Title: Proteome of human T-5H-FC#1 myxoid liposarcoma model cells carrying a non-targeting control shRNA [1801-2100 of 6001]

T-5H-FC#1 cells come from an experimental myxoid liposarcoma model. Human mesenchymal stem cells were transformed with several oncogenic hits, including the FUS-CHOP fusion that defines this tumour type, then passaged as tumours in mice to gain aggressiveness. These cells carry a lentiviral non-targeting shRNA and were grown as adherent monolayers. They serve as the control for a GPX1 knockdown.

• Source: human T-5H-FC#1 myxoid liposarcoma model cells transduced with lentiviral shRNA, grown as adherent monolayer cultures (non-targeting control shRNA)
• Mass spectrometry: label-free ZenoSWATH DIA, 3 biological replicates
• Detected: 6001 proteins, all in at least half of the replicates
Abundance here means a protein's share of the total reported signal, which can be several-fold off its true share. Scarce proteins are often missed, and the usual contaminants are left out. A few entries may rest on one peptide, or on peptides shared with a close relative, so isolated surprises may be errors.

rank	gene name	protein	amount (ppm)	detected in
1801	OGFR	Opioid growth factor receptor	80	3/3
1802	EPB41L2	Band 4.1-like protein 2	80	3/3
1803	RO60	RNA-binding protein RO60	80	3/3
1804	THOP1	Thimet oligopeptidase	80	3/3
1805	STAM	Signal transducing adapter molecule 1	80	3/3
1806	DDX47	Probable ATP-dependent RNA helicase DDX47	80	3/3
1807	NAE1	NEDD8-activating enzyme E1 regulatory subunit	79	3/3
1808	STX7	Syntaxin-7	79	3/3
1809	TP53RK	EKC/KEOPS complex subunit TP53RK	79	3/3
1810	DRG2	Developmentally-regulated GTP-binding protein 2	79	3/3
1811	MRPL4	Large ribosomal subunit protein uL4m	79	3/3
1812	CSNK1A1	Casein kinase I isoform alpha	79	3/3
1813	NOP56	Nucleolar protein 56	79	3/3
1814	DERL1	Derlin-1	79	3/3
1815	CHMP3	Charged multivesicular body protein 3	79	3/3
1816	SEPTIN8	Septin-8	79	3/3
1817	CYP51A1	Lanosterol 14-alpha demethylase	79	3/3
1818	ALDH2	Aldehyde dehydrogenase, mitochondrial	79	3/3
1819	PMPCA	Mitochondrial-processing peptidase subunit alpha	79	3/3
1820	PFKL	ATP-dependent 6-phosphofructokinase, liver type	79	3/3
1821	RRP1B	Ribosomal RNA processing protein 1 homolog B	79	3/3
1822	HAT1	Histone acetyltransferase type B catalytic subunit	79	3/3
1823	ERGIC3	Endoplasmic reticulum-Golgi intermediate compartment protein 3	79	3/3
1824	PSMB8	Proteasome subunit beta type-8	79	3/3
1825	LUC7L	Putative RNA-binding protein Luc7-like 1	79	3/3
1826	MAP7D1	MAP7 domain-containing protein 1	79	3/3
1827	SPTB	Spectrin beta chain, erythrocytic	79	3/3
1828	NOP53	Ribosome biogenesis protein NOP53	79	3/3
1829	NDRG3	Protein NDRG3	78	3/3
1830	MRPL14	Large ribosomal subunit protein uL14m	78	3/3
1831	LTV1	Protein LTV1 homolog	78	3/3
1832	DIS3	Exosome complex exonuclease RRP44	78	3/3
1833	CTSA	Lysosomal protective protein	78	3/3
1834	GMPPA	Mannose-1-phosphate guanylyltransferase regulatory subunit alpha	78	3/3
1835	MYLK	Myosin light chain kinase, smooth muscle	78	3/3
1836	CEACAM20	Cell adhesion molecule CEACAM20	78	2/3
1837	NCBP1	Nuclear cap-binding protein subunit 1	78	3/3
1838	CMC1	COX assembly mitochondrial protein homolog	78	3/3
1839	GIGYF2	GRB10-interacting GYF protein 2	78	3/3
1840	MRPL54	Large ribosomal subunit protein mL54	78	3/3
1841	SLK	STE20-like serine/threonine-protein kinase	78	3/3
1842	ARFGAP3	ADP-ribosylation factor GTPase-activating protein 3	78	3/3
1843	DNAJC10	DnaJ homolog subfamily C member 10	78	3/3
1844	DCAF8	DDB1- and CUL4-associated factor 8	78	3/3
1845	DDX39A	ATP-dependent RNA helicase DDX39A	78	3/3
1846	DHCR24	Delta(24)-sterol reductase	78	3/3
1847	DNAJC19	Mitochondrial import inner membrane translocase subunit TIM14	78	3/3
1848	KPNA6	Importin subunit alpha-7	78	3/3
1849	WBP2	WW domain-binding protein 2	78	3/3
1850	LSM14A	Protein LSM14 homolog A	78	3/3
1851	APIP	Methylthioribulose-1-phosphate dehydratase	78	3/3
1852	HAGH	Hydroxyacylglutathione hydrolase, mitochondrial	77	3/3
1853	SRPK1	SRSF protein kinase 1	77	3/3
1854	PPP4C	Serine/threonine-protein phosphatase 4 catalytic subunit	77	3/3
1855	SEC63	Translocation protein SEC63 homolog	77	3/3
1856	UGGT1	UDP-glucose:glycoprotein glucosyltransferase 1	77	3/3
1857	XPOT	Exportin-T	77	3/3
1858	LMO7	LIM domain only protein 7	77	3/3
1859	PTGES	Prostaglandin E synthase	77	3/3
1860	NTMT1	N-terminal Xaa-Pro-Lys N-methyltransferase 1	77	3/3
1861	CTBP1	C-terminal-binding protein 1	77	3/3
1862	RBBP5	Retinoblastoma-binding protein 5	76	3/3
1863	EXOSC3	Exosome complex component RRP40	76	3/3
1864	ENAH	Protein enabled homolog	76	3/3
1865	AP1G1	AP-1 complex subunit gamma-1	76	3/3
1866	IPO9	Importin-9	76	3/3
1867	COMMD4	COMM domain-containing protein 4	76	3/3
1868	NDUFS5	NADH dehydrogenase [ubiquinone] iron-sulfur protein 5	76	3/3
1869	IWS1	Protein IWS1 homolog	76	3/3
1870	MAP4K5	Mitogen-activated protein kinase kinase kinase kinase 5	76	3/3
1871	WDR12	Ribosome biogenesis protein WDR12	76	3/3
1872	MYADM	Myeloid-associated differentiation marker	76	3/3
1873	NUP85	Nuclear pore complex protein Nup85	76	3/3
1874	RAC2	Ras-related C3 botulinum toxin substrate 2	76	3/3
1875	SF3A2	Splicing factor 3A subunit 2	76	3/3
1876	RAP1A	Ras-related protein Rap-1A	76	3/3
1877	HEBP1	Heme-binding protein 1	76	3/3
1878	ISOC2	Isochorismatase domain-containing protein 2	76	3/3
1879	RABGGTB	Geranylgeranyl transferase type-2 subunit beta	76	3/3
1880	SDF4	45 kDa calcium-binding protein	75	3/3
1881	FXR2	RNA-binding protein FXR2	75	3/3
1882	MRPL1	Large ribosomal subunit protein uL1m	75	3/3
1883	HYPK	Huntingtin-interacting protein K	75	3/3
1884	DHPS	Deoxyhypusine synthase	75	3/3
1885	SMC3	Structural maintenance of chromosomes protein 3	75	3/3
1886	CARHSP1	Calcium-regulated heat-stable protein 1	75	3/3
1887	CHMP6	Charged multivesicular body protein 6	75	3/3
1888	P3H1	Prolyl 3-hydroxylase 1	75	3/3
1889	SEC14L2	SEC14-like protein 2	75	3/3
1890	MRPL18	Large ribosomal subunit protein uL18m	75	3/3
1891	LARP4	La-related protein 4	75	3/3
1892	DIAPH1	Protein diaphanous homolog 1	75	3/3
1893	SPART	Spartin	75	3/3
1894	ESPL1	Separin	75	3/3
1895	POGLUT3	Protein O-glucosyltransferase 3	75	3/3
1896	DDX27	Probable ATP-dependent RNA helicase DDX27	75	3/3
1897	GCC1	GRIP and coiled-coil domain-containing protein 1	75	3/3
1898	MRPS28	Small ribosomal subunit protein bS1m	75	3/3
1899	PRAF2	PRA1 family protein 2	75	3/3
1900	TMTC3	Protein O-mannosyl-transferase TMTC3	75	3/3
1901	ITGAV	Integrin alpha-V	75	3/3
1902	PLSCR1	Phospholipid scramblase 1	75	3/3
1903	ANLN	Anillin	75	3/3
1904	PPP1R13L	RelA-associated inhibitor	75	3/3
1905	GTF2A2	Transcription initiation factor IIA subunit 2	74	3/3
1906	EGFR	Epidermal growth factor receptor	74	3/3
1907	PFDN4	Prefoldin subunit 4	74	3/3
1908	FMR1	Fragile X messenger ribonucleoprotein 1	74	3/3
1909	PYCR2	Pyrroline-5-carboxylate reductase 2	74	3/3
1910	NXF3	Nuclear RNA export factor 3	74	3/3
1911	HSPA14	Heat shock 70 kDa protein 14	74	3/3
1912	HDAC2	Histone deacetylase 2	74	3/3
1913	RPP40	Ribonuclease P protein subunit p40	74	3/3
1914	SDF2	Stromal cell-derived factor 2	74	3/3
1915	PCLAF	PCNA-associated factor	74	3/3
1916	RTF1	RNA polymerase-associated protein RTF1 homolog	74	3/3
1917	MRPL23	Large ribosomal subunit protein uL23m	74	3/3
1918	MYO1B	Unconventional myosin-Ib	74	3/3
1919	PRPSAP2	Phosphoribosyl pyrophosphate synthase-associated protein 2	74	3/3
1920	UCHL5	Ubiquitin carboxyl-terminal hydrolase isozyme L5	74	3/3
1921	TRIP13	Pachytene checkpoint protein 2 homolog	74	3/3
1922	MRPS15	Small ribosomal subunit protein uS15m	74	3/3
1923	MOCS2		74	3/3
1924	TUBB3	Tubulin beta-3 chain	74	3/3
1925	ATP5MJ	ATP synthase F(0) complex subunit j, mitochondrial	74	3/3
1926	CBL	E3 ubiquitin-protein ligase CBL	74	3/3
1927	NOP10	H/ACA ribonucleoprotein complex subunit 3	74	3/3
1928	RRP15	RRP15-like protein	74	3/3
1929	PRPF3	U4/U6 small nuclear ribonucleoprotein Prp3	74	3/3
1930	HBS1L	HBS1-like protein	74	3/3
1931	PELO	Protein pelota homolog	74	3/3
1932	KRR1	KRR1 small subunit processome component homolog	73	3/3
1933	NUP107	Nuclear pore complex protein Nup107	73	3/3
1934	CLIP1	CAP-Gly domain-containing linker protein 1	73	3/3
1935	NUDCD2	NudC domain-containing protein 2	73	3/3
1936	BYSL	Bystin	73	3/3
1937	NENF	Neudesin	73	3/3
1938	MRPS31	Small ribosomal subunit protein mS31	73	3/3
1939	SLC25A13	Electrogenic aspartate/glutamate antiporter SLC25A13, mitochondrial	73	3/3
1940	ITGA1	Integrin alpha-1	73	3/3
1941	OSBP	Oxysterol-binding protein 1	73	3/3
1942	C9orf64		73	3/3
1943	STXBP1	Syntaxin-binding protein 1	73	3/3
1944	DHX38	Pre-mRNA-splicing factor ATP-dependent RNA helicase PRP16	73	3/3
1945	KCTD5	BTB/POZ domain-containing protein KCTD5	73	3/3
1946	PSMF1	Proteasome inhibitor PI31 subunit	73	3/3
1947	SLC43A3	Equilibrative nucleobase transporter 1	73	3/3
1948	SPHK1	Sphingosine kinase 1	73	3/3
1949	CBX1	Chromobox protein homolog 1	72	3/3
1950	NDUFA6	NADH dehydrogenase [ubiquinone] 1 alpha subcomplex subunit 6	72	3/3
1951	MT-ATP6	ATP synthase F(0) complex subunit a	72	3/3
1952	PDCL3	Phosducin-like protein 3	72	3/3
1953	CMAS	N-acylneuraminate cytidylyltransferase	72	3/3
1954	CSK	Tyrosine-protein kinase CSK	72	3/3
1955	KIF2A	Kinesin-like protein KIF2A	72	3/3
1956	ECHDC1	Ethylmalonyl-CoA decarboxylase	72	3/3
1957	PRMT3	Protein arginine N-methyltransferase 3	72	3/3
1958	MRPS34	Small ribosomal subunit protein mS34	72	3/3
1959	POLR2L	DNA-directed RNA polymerases I, II, and III subunit RPABC5	72	3/3
1960	TP53BP1	TP53-binding protein 1	72	3/3
1961	C7orf50		72	3/3
1962	PGAM5	Serine/threonine-protein phosphatase PGAM5, mitochondrial	72	3/3
1963	HNRNPH2	Heterogeneous nuclear ribonucleoprotein H2	72	3/3
1964	SNRPB2	U2 small nuclear ribonucleoprotein B''	72	3/3
1965	TJP1	Tight junction protein 1	72	3/3
1966	IGBP1	Immunoglobulin-binding protein 1	72	3/3
1967	NT5E	5'-nucleotidase	72	3/3
1968	NDUFA13	NADH dehydrogenase [ubiquinone] 1 alpha subcomplex subunit 13	72	3/3
1969	NDUFB3	NADH dehydrogenase [ubiquinone] 1 beta subcomplex subunit 3	72	3/3
1970	UBXN7	UBX domain-containing protein 7	72	3/3
1971	ACBD3	Golgi resident protein GCP60	72	3/3
1972	RAD50	DNA repair protein RAD50	72	3/3
1973	NDUFB4	NADH dehydrogenase [ubiquinone] 1 beta subcomplex subunit 4	72	3/3
1974	MRPS2	Small ribosomal subunit protein uS2m	72	3/3
1975	AK3	GTP:AMP phosphotransferase AK3, mitochondrial	72	3/3
1976	PARN	Poly(A)-specific ribonuclease PARN	72	3/3
1977	LAMTOR3	Ragulator complex protein LAMTOR3	72	3/3
1978	ERLIN1	Erlin-1	71	3/3
1979	RAB5C	Ras-related protein Rab-5C	71	3/3
1980	CSTF3	Cleavage stimulation factor subunit 3	71	3/3
1981	CD2AP	CD2-associated protein	71	3/3
1982	POFUT1	GDP-fucose protein O-fucosyltransferase 1	71	3/3
1983	CCS	Copper chaperone for superoxide dismutase	71	3/3
1984	LSM12	Protein LSM12	71	3/3
1985	NOSIP	Nitric oxide synthase-interacting protein	71	3/3
1986	GSK3B	Glycogen synthase kinase-3 beta	71	3/3
1987	DCPS	m7GpppX diphosphatase	71	3/3
1988	MRPL3	Large ribosomal subunit protein uL3m	71	3/3
1989	OSTC	Oligosaccharyltransferase complex subunit OSTC	71	3/3
1990	NT5DC2	5'-nucleotidase domain-containing protein 2	71	3/3
1991	RCN2	Reticulocalbin-2	71	3/3
1992	SMN1	Survival motor neuron protein	70	3/3
1993	ARHGDIB	Rho GDP-dissociation inhibitor 2	70	3/3
1994	FOXK1	Forkhead box protein K1	70	3/3
1995	CAMK2D	Calcium/calmodulin-dependent protein kinase type II subunit delta	70	3/3
1996	PHC2	Polyhomeotic-like protein 2	70	3/3
1997	FER	Tyrosine-protein kinase Fer	70	3/3
1998	MRPL49	Large ribosomal subunit protein mL49	70	3/3
1999	HSPA1L	Heat shock 70 kDa protein 1-like	70	3/3
2000	GGT7	Glutathione hydrolase 7	70	3/3
2001	ELP1	Elongator complex protein 1	70	3/3
2002	SLTM	SAFB-like transcription modulator	70	3/3
2003	MAGT1	Dolichyl-diphosphooligosaccharide--protein glycosyltransferase subunit MAGT1	70	3/3
2004	HCLS1	Hematopoietic lineage cell-specific protein	70	3/3
2005	FAM3C	Protein FAM3C	70	3/3
2006	PTPN11	Tyrosine-protein phosphatase non-receptor type 11	70	3/3
2007	HMGN1	Non-histone chromosomal protein HMG-14	70	3/3
2008	DDI2	Protein DDI1 homolog 2	70	3/3
2009	PICALM	Phosphatidylinositol-binding clathrin assembly protein	70	3/3
2010	LUZP1	Leucine zipper protein 1	70	3/3
2011	MGME1	Mitochondrial genome maintenance exonuclease 1	70	3/3
2012	FHL3	Four and a half LIM domains protein 3	69	3/3
2013	MARCHF5	E3 ubiquitin-protein ligase MARCHF5	69	3/3
2014	MTIF2	Translation initiation factor IF-2, mitochondrial	69	3/3
2015	TPP2	Tripeptidyl-peptidase 2	69	3/3
2016	DAP3	Small ribosomal subunit protein mS29	69	3/3
2017	ZFPL1	Zinc finger protein-like 1	69	3/3
2018	CPSF2	Cleavage and polyadenylation specificity factor subunit 2	69	3/3
2019	IDH3G	Isocitrate dehydrogenase [NAD] subunit gamma, mitochondrial	69	3/3
2020	MYH10	Myosin-10	69	3/3
2021	SUPT4H1	Transcription elongation factor SPT4	69	3/3
2022	CHMP4A	Charged multivesicular body protein 4a	69	3/3
2023	NCK1	SH2/SH3 adapter protein NCK1	69	3/3
2024	LSM5	U6 snRNA-associated Sm-like protein LSm5	69	3/3
2025	ACAD9	Complex I assembly factor ACAD9, mitochondrial	69	3/3
2026	PBK	Lymphokine-activated killer T-cell-originated protein kinase	69	3/3
2027	KMT2A	Histone-lysine N-methyltransferase 2A	68	3/3
2028	METAP1	Methionine aminopeptidase 1	68	3/3
2029	PRPS1	Ribose-phosphate pyrophosphokinase 1	68	3/3
2030	CNPY3	Protein canopy homolog 3	68	3/3
2031	NPM3	Nucleoplasmin-3	68	3/3
2032	BAG6	Large proline-rich protein BAG6	68	3/3
2033	TAP1	Antigen peptide transporter 1	68	3/3
2034	UBL4A	Ubiquitin-like protein 4A	68	3/3
2035	TRIP12	E3 ubiquitin-protein ligase TRIP12	68	3/3
2036	PPHLN1	Periphilin-1	68	3/3
2037	IRGQ	Immunity-related GTPase family Q protein	68	3/3
2038	TK1	Thymidine kinase, cytosolic	68	3/3
2039	ACOT13	Acyl-coenzyme A thioesterase 13	68	3/3
2040	NUP62	Nuclear pore glycoprotein p62	68	3/3
2041	RELA	Transcription factor p65	68	3/3
2042	EML5	Echinoderm microtubule-associated protein-like 5	68	3/3
2043	TM7SF3	Transmembrane 7 superfamily member 3	68	2/3
2044	ERCC6L2	DNA excision repair protein ERCC-6-like 2	68	3/3
2045	GGCT	Gamma-glutamylcyclotransferase	68	3/3
2046	NEB	Nebulin	67	3/3
2047	SEC24A	Protein transport protein Sec24A	67	3/3
2048	DNASE2	Deoxyribonuclease-2-alpha	67	3/3
2049	STX12	Syntaxin-12	67	3/3
2050	NDUFV3	NADH dehydrogenase [ubiquinone] flavoprotein 3, mitochondrial	67	3/3
2051	RABIF	Guanine nucleotide exchange factor MSS4	67	3/3
2052	MTCH1	Mitochondrial carrier homolog 1	67	3/3
2053	SMARCC1	SWI/SNF complex subunit SMARCC1	67	3/3
2054	MAP4K4	Mitogen-activated protein kinase kinase kinase kinase 4	67	3/3
2055	ARL8A	ADP-ribosylation factor-like protein 8A	67	3/3
2056	UBE2R2	Ubiquitin-conjugating enzyme E2 R2	67	3/3
2057	STAMBP	STAM-binding protein	67	3/3
2058	PEX19	Peroxisomal biogenesis factor 19	67	3/3
2059	MPDU1	Mannose-P-dolichol utilization defect 1 protein	67	3/3
2060	SLBP	Histone RNA hairpin-binding protein	67	3/3
2061	SEC16A	Protein transport protein Sec16A	67	3/3
2062	TSNAX	Translin-associated protein X	67	3/3
2063	MRPL24	Large ribosomal subunit protein uL24m	67	3/3
2064	LEO1	RNA polymerase-associated protein LEO1	67	3/3
2065	STAT2	Signal transducer and activator of transcription 2	67	3/3
2066	PPWD1	Peptidylprolyl isomerase domain and WD repeat-containing protein 1	67	3/3
2067	OGDH	2-oxoglutarate dehydrogenase complex component E1	66	3/3
2068	MRPL2	Large ribosomal subunit protein uL2m	66	3/3
2069	WDHD1	WD repeat and HMG-box DNA-binding protein 1	66	3/3
2070	CD99	CD99 antigen	66	3/3
2071	PDS5A	Sister chromatid cohesion protein PDS5 homolog A	66	3/3
2072	CMBL	Carboxymethylenebutenolidase homolog	66	3/3
2073	HEXIM1	Protein HEXIM1	66	3/3
2074	PHLDB1	Pleckstrin homology-like domain family B member 1	66	3/3
2075	DCTN6	Dynactin subunit 6	66	3/3
2076	NRDC	Nardilysin	66	3/3
2077	PSPH	Phosphoserine phosphatase	66	3/3
2078	PTPA	Serine/threonine-protein phosphatase 2A activator	66	3/3
2079	PYGL	Glycogen phosphorylase, liver form	66	3/3
2080	ATG7	Ubiquitin-like modifier-activating enzyme ATG7	66	3/3
2081	POLR2E	DNA-directed RNA polymerases I, II, and III subunit RPABC1	66	3/3
2082	SMARCA5	SWI/SNF-related matrix-associated actin-dependent regulator of chromatin subfamily A member 5	66	3/3
2083	CLIP2	CAP-Gly domain-containing linker protein 2	66	3/3
2084	OGA	Protein O-GlcNAcase	65	3/3
2085	RDH11	Retinol dehydrogenase 11	65	3/3
2086	TIMM44	Mitochondrial import inner membrane translocase subunit TIM44	65	3/3
2087	PHF6	PHD finger protein 6	65	3/3
2088	RBM10		65	3/3
2089	NUP214	Nuclear pore complex protein Nup214	65	3/3
2090	GINS2	DNA replication complex GINS protein PSF2	65	3/3
2091	AGK	Acylglycerol kinase, mitochondrial	65	3/3
2092	NDUFB8	NADH dehydrogenase [ubiquinone] 1 beta subcomplex subunit 8, mitochondrial	65	3/3
2093	SAP30BP	SAP30-binding protein	65	3/3
2094	NDUFS4	NADH dehydrogenase [ubiquinone] iron-sulfur protein 4, mitochondrial	65	3/3
2095	LANCL1	Glutathione S-transferase LANCL1	65	3/3
2096	LLPH	Protein LLP homolog	65	3/3
2097	ATP6V0D1	V-type proton ATPase subunit d 1	65	3/3
2098	TSG101	Tumor susceptibility gene 101 protein	65	3/3
2099	GRPEL2	GrpE protein homolog 2, mitochondrial	65	3/3
2100	MXD3	Max dimerization protein 3	65	3/3